**glyQ, Glycine--tRNA ligase alpha subunit, Rhizobium favelukesii [W6RDB2]**

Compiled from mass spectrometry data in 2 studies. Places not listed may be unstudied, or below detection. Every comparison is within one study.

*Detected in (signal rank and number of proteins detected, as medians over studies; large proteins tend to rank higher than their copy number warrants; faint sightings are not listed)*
cultured cells; #230 of 3300 (1 study)

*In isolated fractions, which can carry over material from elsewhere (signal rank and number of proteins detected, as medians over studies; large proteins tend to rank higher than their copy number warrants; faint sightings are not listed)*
cultured cells, cytosol; #500 of 1800 (1 study)
cultured cells, membranes; #650 of 2800 (1 study)